== yegP – UPF0339 protein YegP in Escherichia coli [P76402] ==

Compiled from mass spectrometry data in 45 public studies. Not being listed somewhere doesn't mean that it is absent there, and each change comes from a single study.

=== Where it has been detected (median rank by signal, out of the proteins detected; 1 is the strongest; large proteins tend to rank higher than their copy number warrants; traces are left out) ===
cultured cells (Escherichia coli with Escherichia phage hildybeyeler)  #250 of 2400 (1 study)
biofilm (Proteus mirabilis with Escherichia coli)  #780 of 5300 (1 study)
biofilm  #510 of 2100 (2 studies, 320 to 690)
biofilm (Proteus mirabilis with Escherichia coli with Enterococcus faecalis)  #930 of 5700 (1 study)
cultured cells  #610 of 1800 (37 studies, middle half 340 to 840)
cultured cells (Escherichia coli with Eggerthella lenta)  #580 of 1300 (1 study)
cultured cells (Escherichia coli with Escherichia virus T7)  #1800 of 2700 (1 study)

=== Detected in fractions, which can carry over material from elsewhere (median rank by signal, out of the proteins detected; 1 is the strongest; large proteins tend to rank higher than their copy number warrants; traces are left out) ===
cultured cells, biomineralized gold nanoparticles  #52 of 230 (1 study)
cultured cells, insoluble fraction  #420 of 2200 (1 study)
cultured cells, soluble fraction  #620 of 2100 (1 study)

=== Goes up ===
Escherichia coli K-12 cells; editing-deficient IleRS vs wild-type IleRS, both with clpB deletion and norvaline added: 2× (n=4)
Escherichia coli K-12 cells; valine added vs no addition, editing-deficient IleRS with clpB deletion: 2.1× (n=4)
Escherichia coli K-12 cells; norvaline added vs no addition, editing-deficient IleRS with clpB deletion: 2.7× (n=4)
Escherichia coli K-12 cells; valine added vs no addition, editing-deficient IleRS: 1.9× (n=4)
Escherichia coli K-12 cells; norvaline added vs no addition, editing-deficient IleRS: 2.3× (n=4)
Escherichia coli K-12 DH5α cells grown in M9LB medium; early stationary phase vs exponential phase: 2× (n=3)
OOPS interphase (protein-RNA adducts) from UV-cross-linked Escherichia coli K-12 DH5α cells grown in M9LB medium; early stationary phase vs exponential phase: 2.5× (n=3)
soluble fraction of E. coli delta metC cells grown in minimal medium to stationary phase; Resc4 expression vs natural metC expression: 2.4× (n=3)

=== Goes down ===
Escherichia coli W3110 Δrha cells carrying a rhamnose-inducible expression vector, grown in LB; periplasmic hGH production (DsbA signal peptide) vs empty vector: quantified only in empty vector (n=3)
Escherichia coli W3110 Δrha cells carrying a rhamnose-inducible expression vector, grown in LB; periplasmic hGH production (Hbp signal peptide) vs empty vector: quantified only in empty vector (n=3)
Escherichia coli W3110 Δrha cells carrying a rhamnose-inducible expression vector, grown in LB; periplasmic hGH production (OmpA signal peptide) vs empty vector: quantified only in empty vector (n=3)
Escherichia coli K-12 MG1655 cells grown in MOPS glucose minimal medium; aerobic vs anaerobic growth, wild type: 1.9× (n=3)
Escherichia coli K-12 cells growing in LB; 90 min outgrowth vs stationary phase (0 min): 2.3× (n=2)
extraintestinal pathogenic Escherichia coli strain UTI89 grown in LB to mid-log phase; miaA deletion vs wild type: 3.4× (n=3)
Escherichia coli K-12 DH5α cells grown in M9LB medium; exponential phase vs lag phase: 1.3× (n=3)
Escherichia coli K-12 MG1655 cells grown in Gutnick minimal medium and nitrogen-starved for 24 h; hfq deletion vs wild type: 2.2× (n=3)
Escherichia coli BW25113 cells grown anaerobically in LB with nitrate; tusA deletion vs wild type: 8.7× (n=3)
Escherichia coli BW25113 cells grown anaerobically in LB with nitrate; mnmA deletion vs wild type: 5× (n=3)
Escherichia coli ATCC 25922 cells grown in LB to early stationary phase; corramycin (0.125x MIC) vs DMSO: 2.4× (n=4)
engineered formatotrophic Escherichia coli K4 strains carrying the mevalonate pathway plasmid; evolved K4Me1 vs K4e parental strain, during mevalonate production: 1.6× (n=4)
engineered formatotrophic Escherichia coli K4 strains; evolved K4Me2 vs K4e parental strain: 2.1× (n=3)
Escherichia coli BW25113 cells grown in M9 minimal medium; glucose plus casamino acids vs glucose only, argR deletion: 1.6× (n=3)